Cricetulus griseus I79_004690 (Eukaryotic translation initiation factor 5)

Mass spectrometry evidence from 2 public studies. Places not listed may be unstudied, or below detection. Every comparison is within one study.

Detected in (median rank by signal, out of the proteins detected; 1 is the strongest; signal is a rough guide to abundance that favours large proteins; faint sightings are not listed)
  CHO-K1 cells | #1900 of 5000 (2 studies, 1300 to 2400)
  CHO-K1GS cells | #3300 of 4700 (1 study)

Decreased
  non-antibody-producing CHO-K1GS cells grown in shake-flask culture; stationary phase (168 h) vs exponential growth phase (96 h): 1.6x (n=4)